**Mus musculus Dsg2 (Desmoglein-2)**

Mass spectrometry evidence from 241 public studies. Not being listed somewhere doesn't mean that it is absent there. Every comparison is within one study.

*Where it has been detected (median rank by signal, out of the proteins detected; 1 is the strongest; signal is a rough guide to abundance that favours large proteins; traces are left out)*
• colon epithelium (Mus musculus with Citrobacter rodentium)	no. 160 of 6300 (1 study)
• intestinal crypts	no. 280 of 3800 (2 studies, 260 to 300)
• amniotic fluid	no. 110 of 530 (1 study)
• colon epithelial cells	no. 340 of 4700 (5 studies, 140 to 1700)
• submandibular gland	no. 370 of 3900 (1 study)
• colonic mucus	no. 340 of 1500 (1 study)
• sublingual gland	no. 570 of 3900 (1 study)
• colon (Mus musculus with Citrobacter rodentium)	no. 640 of 4700 (1 study)
• intestinal organoids	no. 640 of 4600 (3 studies, 380 to 1900)
• small intestine epithelium	no. 610 of 4200 (2 studies, 470 to 760)
• saliva	no. 510 of 2700 (1 study)
• large intestine	no. 850 of 7300 (1 study)
• afferent mesenteric lymph	no. 180 of 330 (1 study)
• intestine	no. 780 of 6000 (4 studies, 650 to 1200)
• intestinal epithelial cells	no. 870 of 7300 (1 study)
• ascites	no. 390 of 1500 (2 studies, 300 to 480)
• distal colon	no. 800 of 6000 (1 study)
• colon tuft cells	no. 300 of 830 (1 study)
• cecal submucosal edema	no. 480 of 2100 (1 study)
• gastric epithelial cells	no. 730 of 4400 (1 study)
• cortical thymic epithelial cells	no. 600 of 2900 (1 study)
• proximal colon	no. 860 of 5900 (1 study)
• cecum	no. 730 of 4200 (1 study)
• mIMCD-3 cells	no. 810 of 5100 (2 studies, 710 to 910)
• heart infarct border zone	no. 630 of 2900 (1 study)
• small intestine	no. 940 of 6000 (2 studies, 630 to 1200)
• colon absorptive progenitor cells	no. 500 of 1600 (1 study)
• colon enterocytes	no. 480 of 1500 (1 study)
• colon crypt stem cells	no. 510 of 1600 (1 study)
• jejunum	no. 970 of 5400 (3 studies, 710 to 1500)
• nucleus pulposus	no. 880 of 4300 (1 study)
• right atrium	no. 1000 of 5500 (2 studies, 740 to 1300)
• heart	no. 840 of 3600 (33 studies, middle half 570 to 1300)
• right ventricle	no. 990 of 4800 (4 studies, 720 to 1400)
• colon secretory progenitor cells	no. 490 of 1100 (1 study)
• blood serum	no. 460 of 950 (2 studies, 420 to 490)
• cardiomyocytes	no. 930 of 3900 (2 studies, 700 to 1200)
• left ventricle	no. 1000 of 4700 (6 studies, 310 to 1700)
• heart left ventricle	no. 830 of 2900 (7 studies, 180 to 2100)
• blastocyst	no. 1000 of 4400 (3 studies, 910 to 2100)
• left atrium	no. 1100 of 5300 (2 studies, 860 to 1400)
• blood plasma	no. 490 of 960 (7 studies, 220 to 550)
• stomach	no. 1500 of 7700 (3 studies, 1400 to 2000)
• Paneth cells (Mus musculus with Salmonella enterica)	no. 1200 of 4600 (1 study)
• intestinal crypt (Paneth cell-enriched)	no. 610 of 1000 (1 study)
• Paneth cells	no. 1300 of 4600 (1 study)
• ileum	no. 770 of 1600 (3 studies, 730 to 1000)
• LM3 cells	no. 1500 of 5800 (1 study)
• hepatoma cells	no. 1900 of 8600 (1 study)
• colon	no. 1200 of 3300 (12 studies, middle half 920 to 1300)
• thoracic aorta	no. 1800 of 7900 (1 study)
• AML12 cells	no. 1400 of 4100 (3 studies, 740 to 1500)
• urine	no. 990 of 2000 (1 study)
• hepatocytes	no. 1600 of 5300 (4 studies, 610 to 2000)
• thymus	no. 2000 of 7900 (2 studies, 1500 to 2400)
• cortical GFP-negative cells	no. 1600 of 4700 (1 study)
• pancreatic cancer organoids	no. 1700 of 5100 (1 study)
• embryo	no. 1900 of 5700 (1 study)
• liver	no. 1800 of 5100 (74 studies, middle half 1400 to 2200)
• cerebrospinal fluid	no. 1100 of 1900 (3 studies, 180 to 1500)
• cardiac outflow tract	no. 2000 of 6200 (1 study)
• pancreas	no. 2100 of 7000 (3 studies, 810 to 2500)
• small cell lung cancer cells	no. 2100 of 5700 (1 study)
• kidney medullary cells	no. 2100 of 4200 (1 study)
• aortic root	no. 1600 of 2400 (1 study)
• skeletal muscle	no. 2500 of 5600 (2 studies, 500 to 4400)
• gastruloids	no. 2500 of 5500 (1 study)
• spleen	no. 3000 of 8100 (2 studies, 1900 to 4100)
• reprogrammed hepatocytes	no. 2200 of 3800 (1 study)
• muscle	no. 2200 of 3500 (1 study)
• embryonic stem cells	no. 2900 of 6200 (12 studies, middle half 2300 to 3200)
• brain	no. 3900 of 11000 (1 study)
• pancreatic islets	no. 3400 of 7200 (4 studies, 2500 to 4700)
• paw skin	no. 3400 of 6900 (2 studies)
• alveolar type 2 cells	no. 2600 of 3700 (1 study)
• CGR8 cells	no. 3400 of 6000 (1 study)
• brain endothelial cells	no. 3800 of 7200 (1 study)
• Hepa 1-6 cells	no. 3500 of 6100 (2 studies, 2300 to 4700)
• kidney	no. 3700 of 6800 (5 studies, 3500 to 4700)
• posterior presomitic mesoderm	no. 4000 of 7800 (1 study)
• pancreatic epithelial cells	no. 3400 of 5400 (1 study)
• iKras PDAC cells	no. 3300 of 5100 (1 study)
• lung	no. 4300 of 8400 (5 studies, 2800 to 4600)
• anterior presomitic mesoderm	no. 4800 of 7800 (1 study)
• pluripotent stem cells	no. 4800 of 7000 (1 study)
• somites	no. 5400 of 7800 (1 study)
• MIN6 cells	no. 5600 of 8300 (1 study)

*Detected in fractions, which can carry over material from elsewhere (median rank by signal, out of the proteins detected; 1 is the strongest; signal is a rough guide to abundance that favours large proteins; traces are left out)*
• reprogrammed hepatocytes, culture medium	no. 47 of 1700 (1 study)
• intestinal organoids, mitochondria	no. 300 of 2700 (1 study)
• embryonic stem cells, cell surface	no. 230 of 1000 (1 study)
• intestine, integral membranes	no. 400 of 1900 (1 study)
• heart, decellularized extracellular matrix	no. 520 of 2600 (1 study)
• liver, nuclear extract	no. 860 of 6500 (1 study)
• heart, membranes	no. 770 of 4900 (1 study)
• liver, cytoplasm	no. 960 of 6600 (1 study)
• 8661 pancreatic cancer cells, culture medium	no. 630 of 2600 (1 study)

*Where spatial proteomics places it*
• plasma membrane	liver, E14TG2a cells

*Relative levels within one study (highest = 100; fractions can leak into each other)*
• right atrium 100, left atrium 82, right ventricle 39, left ventricle 24
• liver 100, kidney 42, brain 28
• blastocyst 100, 8-cell embryo 6
• liver 100, kidney 30, brain 29
• large intestine 100, small intestine 99, stomach 55, liver 32, down to lung 10

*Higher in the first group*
• blastocysts from C57BL/6J female x PWK/PhJ male mice, cultured in vitro from 8-cell embryos vs full-grown oocytes of C57BL/6J female mice | blastocyst vs full-grown oocyte | quantified only in Blastocyst (n=2)
• blood serum of adult male C57BL/6JCrl mice | adenine-induced chronic kidney disease vs control diet, both vehicle-treated | 1.5× (n=5)
• duodenum of adult MCPT5Cre x ST2f/f mast cell ST2 conditional knockout mice | Hpb infection (day 14) vs naive, in mast cell ST2 cKO mice | 1.7× (n=4)
• 46C mouse embryonic stem cells | 2i + LIF medium vs serum + LIF medium | 1.9× (n=2)
• hearts of mice | Rbm20-R636Q homozygous (DCM) vs wild type, both given PBS | 1.6× (n=4)
• 24 h urine collections from adult LRP2(fl/fl);apoE-Cre mice | proximal tubule megalin deletion vs Cre-negative control, before cardiac arrest and CPR | 3.9× (n=2)

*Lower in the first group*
• secreted proteins in concentrated culture supernatant of mouse 9091 pancreatic cancer cells | trametinib plus nintedanib (3 days) vs untreated | 4.8× (n=3)
• blood plasma of aged female C57BL/6J mice | HFpEF model (high-fat diet plus angiotensin II, vehicle) vs sham control on chow | 2.5× (n=6)
• mouse embryonic stem cells (E14TG2a) differentiated towards epiblast-like cells | 24 h of epiblast-like cell induction vs untreated | 2.1× (n=4)
• mouse embryonic stem cells (E14TG2a) differentiated towards epiblast-like cells | 48 h of epiblast-like cell induction vs untreated | 7.5× (n=4)
• mouse embryonic stem cells (E14TG2a) differentiated towards epiblast-like cells | 72 h of epiblast-like cell induction vs untreated | 1.8× (n=4)
• mouse E14Tg2a embryonic stem cells | CHIR99021 only (PD0325901 withdrawn) for 3 days vs 2iL | quantified only in 2iL control (n=3)
• mouse embryonic stem cell-derived gastruloids | 48 h vs 0 h | 3.3× (n=3)
• mouse embryonic stem cell-derived gastruloids | 72 h vs 0 h | 4.1× (n=3)
• mouse embryonic stem cell-derived gastruloids | 96 h vs 0 h | 5.1× (n=3)
• mouse iKras pancreatic ductal adenocarcinoma cells | Kras G12D induction (doxycycline 24 h) vs uninduced | 2.1× (n=2)
• kidney of C57BL/6J mice | 4 weeks vs 1 week of age | 1.5× (n=10)
• left ventricle of young adult female C57BL/6JArc mice | polypharmacy vs control, young females | 1.6× (n=5)
• left ventricle of old female C57BL/6JArc mice | polypharmacy vs control, old females | 1.6× (n=5)
• left ventricle of old male C57BL/6JArc mice | polypharmacy vs control, old males | 1.8× (n=7)
• liver of BALB/c nude mice | SEKI melanoma xenograft cachexia vs tumour-free controls, females | 1.3× (n=2)
• liver of adult male C57BL/6J mice | high-fat diet vs normal chow diet | 1.6× (n=2)
• conditioned medium of cultured pancreatic cancer cells derived from KPCP mouse tumors | BB94 vs DMSO | 3.3× (n=3)
• primary hepatocytes isolated from liver of adult male C57BL/6NTac mice and 2D-cultured vs liver of adult male C57BL/6NTac mice | 24 h 2D culture of primary hepatocytes vs whole liver | 3.3× (n=8)
• right ventricle of mice | Pkp2 conditional knockout vs control | 1.5× (n=5)
• back skin of adult mice | imiquimod with vehicle gel vs vehicle gel only | 2.1× (n=6)

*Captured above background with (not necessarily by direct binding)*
• anti-BMAL1, anti-CLOCK and control IgG chromatin pull-downs from crosslinked nuclear extracts of liver of adult C57BL/6N mice | BMAL1 pull-down vs control IgG | 8.2× (n=4)

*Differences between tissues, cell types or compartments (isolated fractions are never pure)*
• extracellular vesicles from mouse 4T1 breast cancer cells | MoVes vs large EVs | 1.7× lower (n=3)
• Salmonella-infected cecal mucosa of adult C57BL/6 mice, laser-capture microdissected, day 3 after infection | FnBPA5-positive vs FnBPA5-negative regions | 5.4× lower (n=4)
• Mus musculus | tuft cells vs secretory progenitors and deep crypt secretory cells | 1.9× higher (n=3)
• Mus musculus | GFP-positive interneurons vs GFP-negative cells, both sham | 2.3× higher (n=6)
• Mus musculus nuclear extract | kidney vs liver, ZT4 | 13× lower (n=3)
• Mus musculus nuclear extract | kidney vs liver, ZT7 | 16× lower (n=3)
• Mus musculus nuclear extract | kidney vs liver, ZT10 | 9.7× lower (n=3)
• heart tissue of mice | left atrium vs left ventricle | 3.3× higher (n=3)
• Mus musculus | liver vs brain | 3.6× higher (n=2)
• Mus musculus | liver vs brain | 3.4× higher (n=2)
• Mus musculus nuclear extract | lung vs liver, ZT7 | 18× lower (n=3)
• Mus musculus nuclear extract | lung vs liver, ZT10 | 7.8× lower (n=3)
• heart tissue of mice | right atrium vs right ventricle | 2.5× higher (n=3)
• Mus musculus | epithelial cell-enriched fraction vs whole jejunum tissue | 1.9× higher (n=9)